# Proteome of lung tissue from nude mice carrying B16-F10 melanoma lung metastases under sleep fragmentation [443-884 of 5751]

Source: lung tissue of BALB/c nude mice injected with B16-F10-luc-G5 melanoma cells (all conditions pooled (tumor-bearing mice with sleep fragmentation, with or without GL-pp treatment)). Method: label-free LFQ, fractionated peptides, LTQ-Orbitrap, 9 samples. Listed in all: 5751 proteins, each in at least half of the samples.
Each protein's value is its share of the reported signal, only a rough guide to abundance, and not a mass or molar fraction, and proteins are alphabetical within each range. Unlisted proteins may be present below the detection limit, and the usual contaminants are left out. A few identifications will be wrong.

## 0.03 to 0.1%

| gene name | protein |
| --- | --- |
| Acaa1a/Acaa1b | 3-ketoacyl-CoA thiolase A, peroxisomal |
| Acsl1 | Long-chain-fatty-acid--CoA ligase 1 |
| Ank1 | Ankyrin-1 |
| Ap2a2 | AP-2 complex subunit alpha-2 |
| Atp5f1c | ATP synthase F(1) complex subunit gamma, mitochondrial |
| Atp6v1b2 | V-type proton ATPase subunit B, brain isoform |
| Bcam | Basal cell adhesion molecule |
| C4b | Complement C4-B |
| Ca3 | Carbonic anhydrase 3 |
| Calcrl | Calcitonin gene-related peptide type 1 receptor |
| Capn1 | Calpain-1 catalytic subunit |
| Cct7 | T-complex protein 1 subunit eta |
| Cfb | Complement factor B |
| Cndp2 | Cytosolic non-specific dipeptidase |
| Cntn1 | Contactin-1 |
| Copb1 | Coatomer subunit beta |
| Copg1 | Coatomer subunit gamma-1 |
| Cox7a2 | Cytochrome c oxidase subunit 7A2, mitochondrial |
| Ctsd | Cathepsin D |
| Cyc1 | Cytochrome c1, heme protein, mitochondrial |
| Dbnl | Drebrin-like protein |
| Dct | L-dopachrome tautomerase |
| Ddah2 | Putative hydrolase DDAH2 |
| Echs1 | Enoyl-CoA hydratase, mitochondrial |
| Efemp1 | EGF-containing fibulin-like extracellular matrix protein 1 |
| Eif4g1 | Eukaryotic translation initiation factor 4, gamma 1 |
| Elavl1 | ELAV-like protein 1 |
| Epb41l2 | Band 4.1-like protein 2 |
| Ephx1 | Epoxide hydrolase 1 |
| Eppk1 | Epiplakin |
| Eps8 | Epidermal growth factor receptor kinase substrate 8 |
| Eps8l2 | Epidermal growth factor receptor kinase substrate 8-like protein 2 |
| Esam | Endothelial cell-selective adhesion molecule |
| Esd | S-formylglutathione hydrolase |
| Esyt1 | Extended synaptotagmin-1 |
| Etfb | Electron transfer flavoprotein subunit beta |
| Fh | Fumarate hydratase, mitochondrial |
| Fkbp3 | Peptidyl-prolyl cis-trans isomerase FKBP3 |
| G6pdx | Glucose-6-phosphate 1-dehydrogenase X |
| Gbp2 | Guanylate-binding protein 2 |
| Gpx1 | Glutathione peroxidase 1 |
| Gstt1 | Glutathione S-transferase theta-1 |
| H2-L | H-2 class I histocompatibility antigen, L-D alpha chain |
| Hadh | Hydroxyacyl-coenzyme A dehydrogenase, mitochondrial |
| Hdlbp | Vigilin |
| Hnrnpc | Heterogeneous nuclear ribonucleoproteins C1/C2 |
| Hnrnpf | Heterogeneous nuclear ribonucleoprotein F |
| Hpcal1 | Hippocalcin-like protein 1 |
| Iap | IgE-binding protein |
| Ighm | Immunoglobulin heavy constant mu |
| Igkc | Immunoglobulin kappa constant |
| Impa1 | Inositol monophosphatase 1 |
| Ipo5 | Importin-5 |
| Itih4 | Inter alpha-trypsin inhibitor, heavy chain 4 |
| Kars1 | Lysine--tRNA ligase |
| Maob | Amine oxidase [flavin-containing] B |
| Mapre1 | Microtubule-associated protein RP/EB family member 1 |
| Mpo | Myeloperoxidase |
| Mtap | S-methyl-5'-thioadenosine phosphorylase |
| Mthfd1l | Monofunctional C1-tetrahydrofolate synthase, mitochondrial |
| Mtpn | Myotrophin |
| Mybbp1a | Myb-binding protein 1A |
| Npm1 | Nucleophosmin |
| Nsf | Vesicle-fusing ATPase |
| Oxct1 | Succinyl-CoA:3-ketoacid coenzyme A transferase 1, mitochondrial |
| Pa2g4 | Proliferation-associated protein 2G4 |
| Park7 | Parkinson disease protein 7 homolog |
| Parva | Alpha-parvin |
| Pdha1 | Pyruvate dehydrogenase E1 component subunit alpha, somatic form, mitochondrial |
| Pitpna | Phosphatidylinositol transfer protein alpha isoform |
| Plin3 | Perilipin-3 |
| Plvap | Plasmalemma vesicle-associated protein |
| Prkcsh | Glucosidase 2 subunit beta |
| Prpf8 | Pre-mRNA-processing-splicing factor 8 |
| Psma6 | Proteasome subunit alpha type-6 |
| Psma7 | Proteasome subunit alpha type-7 |
| Psmc1 | 26S proteasome regulatory subunit 4 |
| Psmc4 | 26S proteasome regulatory subunit 6B |
| Psmc5 | 26S proteasome regulatory subunit 8 |
| Psmd6 | 26S proteasome non-ATPase regulatory subunit 6 |
| Ptges3 | Prostaglandin E synthase 3 |
| Rhog | Rho-related GTP-binding protein RhoG |
| Rpl27a | Large ribosomal subunit protein uL15 |
| Rpl3 | Large ribosomal subunit protein uL3 |
| Rpl8 | Large ribosomal subunit protein uL2 |
| Rpl9 | Large ribosomal subunit protein uL6 |
| Rps11 | Small ribosomal subunit protein uS17 |
| Rrbp1 | Ribosome-binding protein 1 |
| Rtn3 | Reticulon-3 |
| Sh3bgrl | Adapter Sh3bgrl |
| Snx1 | Sorting nexin-1 |
| Sorbs3 | Vinexin |
| Sucla2 | Succinate--CoA ligase [ADP-forming] subunit beta, mitochondrial |
| Suclg1 | Succinate--CoA ligase [ADP/GDP-forming] subunit alpha, mitochondrial |
| Tardbp | TAR DNA-binding protein 43 |
| Tmpo | Lamina-associated polypeptide 2, isoforms alpha/zeta |
| Trim28 | Transcription intermediary factor 1-beta |
| Tubb2a | Tubulin beta-2A chain |
| Tufm | Elongation factor Tu, mitochondrial |
| Tyrp1 | 5,6-dihydroxyindole-2-carboxylic acid oxidase |
| Uso1 | General vesicular transport factor p115 |
| Usp5 | Ubiquitin carboxyl-terminal hydrolase 5 |

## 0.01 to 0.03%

| symbol | name |
| --- | --- |
| Aak1 | AP2-associated protein kinase 1 |
| Acot2 | Acyl-coenzyme A thioesterase 2, mitochondrial |
| Acot7 | Cytosolic acyl coenzyme A thioester hydrolase |
| Actr1a | Alpha-centractin |
| Add1 | Alpha-adducin |
| Adh5 | Alcohol dehydrogenase class-3 |
| Adk | Adenosine kinase |
| Afdn | Afadin |
| Aifm1 | Apoptosis-inducing factor 1, mitochondrial |
| Aimp2 | Aminoacyl tRNA synthase complex-interacting multifunctional protein 2 |
| Akap12 | A-kinase anchor protein 12 |
| Akr1b10 | aldose reductase |
| Aldh3a2 | Aldehyde dehydrogenase family 3 member A2 |
| Anp32a | Acidic leucine-rich nuclear phosphoprotein 32 family member A |
| Anp32b | Acidic leucine-rich nuclear phosphoprotein 32 family member B |
| Anxa11 | Annexin A11 |
| Anxa7 | Annexin A7 |
| Apcs | Serum amyloid P-component |
| Apeh | Acylamino-acid-releasing enzyme |
| Apoh | Beta-2-glycoprotein 1 |
| Arcn1 | Coatomer subunit delta |
| Arhgap1 | Rho GTPase-activating protein 1 |
| Arhgef1 | Rho guanine nucleotide exchange factor 1 |
| Arpc3 | Actin-related protein 2/3 complex subunit 3 |
| Arpc4 | Actin-related protein 2/3 complex subunit 4 |
| Atp2b1 | Plasma membrane calcium-transporting ATPase 1 |
| Atp5pb | ATP synthase peripheral stalk subunit b, mitochondrial |
| Atp5pd | ATP synthase peripheral stalk subunit d, mitochondrial |
| Atp5po | ATP synthase peripheral stalk subunit OSCP, mitochondrial |
| Atp6v0d1 | V-type proton ATPase subunit d 1 |
| Atp6v1h | V-type proton ATPase subunit H |
| Bgn | Biglycan |
| Bpgm | Bisphosphoglycerate mutase |
| Bpnt1 | 3'(2'),5'-bisphosphate nucleotidase 1 |
| Cacybp | Calcyclin-binding protein |
| Cad | Multifunctional protein CAD |
| Caprin1 | Caprin-1 |
| Capza2 | F-actin-capping protein subunit alpha-2 |
| Cast | Calpastatin |
| Cav2 | Caveolin-2 |
| Cbr1 | Carbonyl reductase [NADPH] 1 |
| Cdc42 | Cell division control protein 42 homolog |
| Cdc42bpb | Serine/threonine-protein kinase MRCK beta |
| Ces1b | Carboxylic ester hydrolase |
| Chd4 | Chromodomain-helicase-DNA-binding protein 4 |
| Cisd1 | CDGSH iron-sulfur domain-containing protein 1 |
| Ckap4 | Cytoskeleton-associated protein 4 |
| Ckm | Creatine kinase M-type |
| Clic1 | Chloride intracellular channel protein 1 |
| Clip1 | CAP-Gly domain-containing linker protein 1 |
| Cltb | Clathrin light chain B |
| Cnn1 | Calponin-1 |
| Cnn2 | Calponin-2 |
| Cnn3 | Calponin-3 |
| Col6a3 | Collagen alpha-3(VI) chain |
| Coro1b | Coronin-1B |
| Coro1c | Coronin-1C |
| Cotl1 | Coactosin-like protein |
| Cox6b1 | Cytochrome c oxidase subunit 6B1 |
| Cox6c | Cytochrome c oxidase subunit 6C |
| Crip1 | Cysteine-rich protein 1 |
| Ctnnb1 | Catenin beta-1 |
| Cttn | Src substrate cortactin |
| Cyfip1 | Cytoplasmic FMR1-interacting protein 1 |
| Dctn2 | Dynactin subunit 2 |
| Ddb1 | DNA damage-binding protein 1 |
| Ddt | D-dopachrome decarboxylase |
| Ddx1 | ATP-dependent RNA helicase DDX1 |
| Ddx17 | Probable ATP-dependent RNA helicase DDX17 |
| Ddx21 | Nucleolar RNA helicase 2 |
| Dhx15 | ATP-dependent RNA helicase DHX15 |
| Dlat | Dihydrolipoyllysine-residue acetyltransferase component of pyruvate dehydrogenase complex, mitochondrial |
| Dlst | Dihydrolipoyllysine-residue succinyltransferase component of 2-oxoglutarate dehydrogenase complex, mitochondrial |
| Dnm1l | Dynamin-1-like protein |
| Dock7 | Dedicator of cytokinesis protein 7 |
| Dpp4 | Dipeptidyl peptidase 4 |
| Dusp3 | Dual specificity protein phosphatase 3 |
| Eef1b | Elongation factor 1-beta |
| Eftud2 | 116 kDa U5 small nuclear ribonucleoprotein component |
| Eif2s1 | Eukaryotic translation initiation factor 2 subunit 1 |
| Eif3b | Eukaryotic translation initiation factor 3 subunit B |
| Eif3c | Eukaryotic translation initiation factor 3 subunit C |
| Eif3e | Eukaryotic translation initiation factor 3 subunit E |
| Eif3i | Eukaryotic translation initiation factor 3 subunit I |
| Eif3l | Eukaryotic translation initiation factor 3 subunit L |
| Eif4a3 | Eukaryotic initiation factor 4A-III |
| Eif4b | Eukaryotic translation initiation factor 4B |
| Erp44 | Endoplasmic reticulum resident protein 44 |
| F2 | Prothrombin |
| Fah | Fumarylacetoacetase |
| Fbln5 | Fibulin-5 |
| Fermt3 | Fermitin family homolog 3 |
| Fetub | Fetuin-B |
| Fn1 | Fibronectin |
| Fubp1 | Far upstream element-binding protein 1 |
| G3bp1 | Ras GTPase-activating protein-binding protein 1 |
| Galk1 | Galactokinase |
| Gars1 | Glycine--tRNA ligase |
| Gart | Trifunctional purine biosynthetic protein adenosine-3 |
| Gclc | Glutamate--cysteine ligase catalytic subunit |
| Gcn1 | Stalled ribosome sensor GCN1 |
| Gda | Guanine deaminase |
| Ggt7 | Glutathione hydrolase 7 |
| Gimap4 | GTPase IMAP family member 4 |
| Gnb2 | Guanine nucleotide-binding protein G(I)/G(S)/G(T) subunit beta-2 |
| Gng12 | Guanine nucleotide-binding protein G(I)/G(S)/G(O) subunit gamma-12 |
| Gpd1 | Glycerol-3-phosphate dehydrogenase [NAD(+)], cytoplasmic |
| Gpd2 | Glycerol-3-phosphate dehydrogenase, mitochondrial |
| Gsr | Glutathione reductase, mitochondrial |
| Gsta4 | Glutathione S-transferase A4 |
| Gsto1 | Glutathione S-transferase omega-1 |
| Gyg1 | Glycogenin-1 |
| H1-0 | Histone H1.0 |
| H2-Ab1 | H-2 class II histocompatibility antigen, A-D beta chain |
| Hcfc1 | Host cell factor 1 |
| Hip1 | Huntingtin-interacting protein 1 |
| Hnrnpa1 | Heterogeneous nuclear ribonucleoprotein A1 |
| Hnrnpab | Heterogeneous nuclear ribonucleoprotein A/B |
| Hnrnpul2 | Heterogeneous nuclear ribonucleoprotein U-like protein 2 |
| Hp1bp3 | Heterochromatin protein 1-binding protein 3 |
| Hsd11b1 | 11-beta-hydroxysteroid dehydrogenase 1 |
| Hsd17b10 | 3-hydroxyacyl-CoA dehydrogenase type-2 |
| Hsd17b11 | Estradiol 17-beta-dehydrogenase 11 |
| Hsd17b4 | Peroxisomal multifunctional enzyme type 2 |
| Hspa12b | Heat shock 70 kDa protein 12B |
| Hspg2 | Basement membrane-specific heparan sulfate proteoglycan core protein |
| Hsph1 | Heat shock protein 105 kDa |
| Iars1 | Isoleucine--tRNA ligase, cytoplasmic |
| Idh3b | Isocitrate dehydrogenase [NAD] subunit, mitochondrial |
| Ilf3 | Interleukin enhancer-binding factor 3 |
| Impdh2 | Inosine-5'-monophosphate dehydrogenase 2 |
| Itga1 | Integrin alpha-1 |
| Itih3 | Inter-alpha-trypsin inhibitor heavy chain H3 |
| Jup | Junction plakoglobin |
| Kank2 | KN motif and ankyrin repeat domain-containing protein 2 |
| Kctd12 | BTB/POZ domain-containing protein KCTD12 |
| Lamp1 | Lysosome-associated membrane glycoprotein 1 |
| Lap3 | Cytosol aminopeptidase |
| Lasp1 | LIM and SH3 domain protein 1 |
| Lgals3bp | Galectin-3-binding protein |
| Lrp1 | Prolow-density lipoprotein receptor-related protein 1 |
| Lrpap1 | Alpha-2-macroglobulin receptor-associated protein |
| Lrpprc | Leucine-rich PPR motif-containing protein, mitochondrial |
| Lrrc59 | Leucine-rich repeat-containing protein 59 |
| Lum | Lumican |
| Lyz2 | Lysozyme C-2 |
| Mapk3 | Mitogen-activated protein kinase 3 |
| Mapt | Microtubule-associated protein tau |
| Matr3 | Matrin-3 |
| Mcam | Cell surface glycoprotein MUC18 |
| Mcm2 | DNA replication licensing factor MCM2 |
| Mcm3 | DNA replication licensing factor MCM3 |
| Mgll | Monoglyceride lipase |
| Mgst1 | Microsomal glutathione S-transferase 1 |
| Mif | Macrophage migration inhibitory factor |
| Mprip | Myosin phosphatase Rho-interacting protein |
| Msh2 | DNA mismatch repair protein Msh2 |
| Myadm | Myeloid-associated differentiation marker |
| Myh10 | Myosin-10 |
| Myh11 | Myosin-11 |
| Myl4 | Myosin light chain 4 |
| Myl7 | Myosin regulatory light chain 2, atrial isoform |
| Naca | Nascent polypeptide-associated complex subunit alpha, muscle-specific form |
| Nampt | Nicotinamide phosphoribosyltransferase |
| Nans | N-acetylneuraminate-9-phosphate synthase |
| Nap1l4 | Nucleosome assembly protein 1-like 4 |
| Napa | Alpha-soluble NSF attachment protein |
| Nars1 | Asparagine--tRNA ligase, cytoplasmic |
| Nceh1 | Neutral cholesterol ester hydrolase 1 |
| Nebl | LIM zinc-binding domain-containing Nebulette |
| Nedd4 | E3 ubiquitin-protein ligase NEDD4 |
| Ngp | Neutrophilic granule protein |
| Niban2 | Protein Niban 2 |
| Nipsnap2 | Protein NipSnap homolog 2 |
| Nnt | NAD(P) transhydrogenase, mitochondrial |
| Nono | Non-POU domain-containing octamer-binding protein |
| Nop58 | Nucleolar protein 58 |
| Npepps | Puromycin-sensitive aminopeptidase |
| Nrp1 | Neuropilin-1 |
| Nsfl1c | NSFL1 cofactor p47 |
| Nudc | Nuclear migration protein nudC |
| Opa1 | Dynamin-like GTPase OPA1, mitochondrial |
| Orm1 | Alpha-1-acid glycoprotein 1 |
| Osbpl1a | Oxysterol-binding protein-related protein 1 |
| P03987 | Ig gamma-3 chain C region |
| P06330 | Ig heavy chain V region AC38 205.12 |
| Paics | Bifunctional phosphoribosylaminoimidazole carboxylase/phosphoribosylaminoimidazole succinocarboxamide synthetase |
| Parp3 | Protein mono-ADP-ribosyltransferase PARP3 |
| Pcbp2 | Poly(rC)-binding protein 2 |
| Pcca | Propionyl-CoA carboxylase alpha chain, mitochondrial |
| Pcna | Proliferating cell nuclear antigen |
| Pdhb | Pyruvate dehydrogenase E1 component subunit beta, mitochondrial |
| Pdlim1 | PDZ and LIM domain protein 1 |
| Pdlim2 | PDZ and LIM domain protein 2 |
| Pdlim5 | PDZ and LIM domain protein 5 |
| Pdxk | Pyridoxal kinase |
| Pecam1 | Platelet endothelial cell adhesion molecule |
| Pfas | Phosphoribosylformylglycinamidine synthase |
| Pfkl | ATP-dependent 6-phosphofructokinase, liver type |
| Pfkp | ATP-dependent 6-phosphofructokinase, platelet type |
| Pgls | 6-phosphogluconolactonase |
| Pgm2 | Phosphopentomutase |
| Phb2 | Prohibitin-2 |
| Picalm | Phosphatidylinositol-binding clathrin assembly protein |
| Pitrm1 | Presequence protease, mitochondrial |
| Plxnb2 | Plexin-B2 |
| Pnp | Purine nucleoside phosphorylase |
| Pon3 | Serum paraoxonase/lactonase 3 |
| Ppfibp1 | Liprin-beta-1 |
| Ppid | Peptidyl-prolyl cis-trans isomerase D |
| Ppl | Periplakin |
| Ppp1r12a | Protein phosphatase 1 regulatory subunit 12A |
| Ppp2ca | Serine/threonine-protein phosphatase 2A catalytic subunit alpha isoform |
| Prdx5 | Peroxiredoxin-5, mitochondrial |
| Prep | Prolyl endopeptidase |
| Prkacb | cAMP-dependent protein kinase catalytic subunit beta |
| Prmt1 | Protein arginine N-methyltransferase 1 |
| Prpf19 | Pre-mRNA-processing factor 19 |
| Prps1 | Ribose-phosphate pyrophosphokinase 1 |
| Prrc2c | Protein PRRC2C |
| Psma1 | Proteasome subunit alpha type-1 |
| Psma3 | Proteasome subunit alpha type-3 |
| Psma4 | Proteasome subunit alpha type-4 |
| Psma5 | Proteasome subunit alpha type-5 |
| Psmb2 | Proteasome subunit beta type-2 |
| Psmb4 | Proteasome subunit beta type-4 |
| Psmc6 | 26S proteasome regulatory subunit 10B |
| Psmd11 | 26S proteasome non-ATPase regulatory subunit 11 |
| Psmd12 | 26S proteasome non-ATPase regulatory subunit 12 |
| Psmd13 | 26S proteasome non-ATPase regulatory subunit 13 |
| Psmd3 | 26S proteasome non-ATPase regulatory subunit 3 |
| Psmd4 | 26S proteasome non-ATPase regulatory subunit 4 |
| Ptpn11 | Tyrosine-protein phosphatase non-receptor type 11 |
| Pxn | Paxillin |
| Pygl | Glycogen phosphorylase, liver form |
| Rab1a | small monomeric GTPase |
| Rab2a | Ras-related protein Rab-2A |
| Rab5a | Ras-related protein Rab-5A |
| Rab5c | Ras-related protein Rab-5C |
| Rabgap1l | Rab GTPase-activating protein 1-like |
| Rad23a | UV excision repair protein RAD23 |
| Ranbp1 | Ran-specific GTPase-activating protein |
| Rap1a | Ras-related protein Rap-1A |
| Rars1 | Arginine--tRNA ligase, cytoplasmic |
| Rasip1 | Ras-interacting protein 1 |
| Rbbp4 | Histone-binding protein RBBP4 |
| Rbmxl1/Rbmx | RNA binding motif protein, X-linked-like-1 |
| Rbp1 | Retinol-binding protein 1 |
| Rcc2 | Protein RCC2 |
| Rnpep | Aminopeptidase B |
| Rock2 | Rho-associated protein kinase |
| Rpl10/Rpl10l | Large ribosomal subunit protein uL16 |
| Rpl11 | Large ribosomal subunit protein uL5 |
| Rpl13a | Large ribosomal subunit protein uL13 |
| Rpl18 | Large ribosomal subunit protein eL18 |
| Rpl18a | Large ribosomal subunit protein eL20 |
| Rpl23 | Large ribosomal subunit protein uL14 |
| Rpl24 | Large ribosomal subunit protein eL24 |
| Rpl29 | Large ribosomal subunit protein eL29 |
| Rpl32 | Large ribosomal subunit protein eL32 |
| Rpl36 | Large ribosomal subunit protein eL36 |
| Rpl6 | Large ribosomal subunit protein eL6 |
| Rps13 | Small ribosomal subunit protein uS15 |
| Rps15 | Small ribosomal subunit protein uS19 |
| Rps17 | Small ribosomal subunit protein eS17 |
| Rps19 | Small ribosomal subunit protein eS19 |
| Rps21 | Small ribosomal subunit protein eS21 |
| Rps23 | Small ribosomal subunit protein uS12 |
| Rps25 | Small ribosomal subunit protein eS25 |
| Rps5 | Small ribosomal subunit protein uS7 |
| Rps6 | Small ribosomal subunit protein eS6 |
| Rps6ka3 | Ribosomal protein S6 kinase alpha-3 |
| Rras | Ras-related protein R-Ras |
| Rsu1 | Ras suppressor protein 1 |
| Rtcb | RNA-splicing ligase RtcB homolog |
| Ruvbl1 | RuvB-like 1 |
| Ruvbl2 | RuvB-like 2 |
| S100a10 | Protein S100-A10 |
| S100a13 | Protein S100-A13 |
| S100a8 | Protein S100-A8 |
| S100a9 | Protein S100-A9 |
| Sacm1l | Phosphatidylinositol-3-phosphatase SAC1 |
| Sarg | Specifically androgen-regulated gene protein |
| Sdhb | Succinate dehydrogenase [ubiquinone] iron-sulfur subunit, mitochondrial |
| Sec13 | Protein SEC13 homolog |
| Sec61a1 | Protein transport protein Sec61 subunit alpha isoform 1 |
| Sec61b | Protein transport protein Sec61 subunit beta |
| Septin8 | Septin-8 |
| Septin9 | Septin-9 |
| Serpina1b | Alpha-1-antitrypsin 1-2 |
| Serpina3g | Serine protease inhibitor A3G |
| Serpina3i | Serine (or cysteine) peptidase inhibitor, clade A, member 3I |
| Serpinb6b | NK13 |
| Sf3a1 | Splicing factor 3A subunit 1 |
| Sftpb | Pulmonary surfactant-associated protein B |
| Shmt2 | Serine hydroxymethyltransferase, mitochondrial |
| Slc25a12 | Electrogenic aspartate/glutamate antiporter SLC25A12, mitochondrial |
| Slk | STE20-like serine/threonine-protein kinase |
| Smc3 | Structural maintenance of chromosomes protein 3 |
| Snrnp200 | U5 small nuclear ribonucleoprotein 200 kDa helicase |
| Snrpb/Snrpn | Small nuclear ribonucleoprotein-associated protein B |
| Snrpd1 | Small nuclear ribonucleoprotein Sm D1 |
| Snrpd3 | Small nuclear ribonucleoprotein Sm D3 |
| Snx2 | Sorting nexin-2 |
| Sod3 | Extracellular superoxide dismutase [Cu-Zn] |
| Spr | Sepiapterin reductase |
| Sqor | Sulfide:quinone oxidoreductase, mitochondrial |
| Srcap | Snf2-related CREBBP activator protein |
| Sri | Sorcin |
| Srrm2 | Serine/arginine repetitive matrix protein 2 |
| Srsf2 | Serine/arginine-rich splicing factor 2 |
| St13 | Hsc70-interacting protein |
| Strap | Serine-threonine kinase receptor-associated protein |
| Suclg2 | Succinate--CoA ligase [GDP-forming] subunit beta, mitochondrial |
| Syncrip | Heterogeneous nuclear ribonucleoprotein Q |
| Sypl1 | Synaptophysin-like protein 1 |
| Tacc2 | Transforming acidic coiled-coil-containing protein 2 |
| Tars1 | Threonine--tRNA ligase 1, cytoplasmic |
| Tgm2 | Protein-glutamine gamma-glutamyltransferase 2 |
| Tmed10 | Transmembrane emp24 domain-containing protein 10 |
| Tnks1bp1 | 182 kDa tankyrase-1-binding protein |
| Tpp2 | Tripeptidyl-peptidase 2 |
| Tpr | Nucleoprotein TPR |
| Tpt1 | Translationally-controlled tumor protein |
| Trap1 | Heat shock protein 75 kDa, mitochondrial |
| Tsn | Translin |
| Tst | Thiosulfate sulfurtransferase |
| Ttr | Transthyretin |
| Tubb3 | Tubulin beta-3 chain |
| Twf1 | Twinfilin-1 |
| Txnrd1 | Thioredoxin reductase 1, cytoplasmic |
| Ube2v1 | Ubiquitin-conjugating enzyme E2 variant 1 |
| Ubr4 | E3 ubiquitin-protein ligase UBR4 |
| Vps13c | Intermembrane lipid transfer protein VPS13C |
| Vps26a | Vacuolar protein sorting-associated protein 26A |
| Vps37b | Vacuolar protein sorting-associated protein 37B |
| Xpnpep1 | Xaa-Pro aminopeptidase 1 |
| Xpo1 | Exportin-1 |
| Yars1 | Tyrosine--tRNA ligase, cytoplasmic |
| Ywhab | 14-3-3 protein beta/alpha |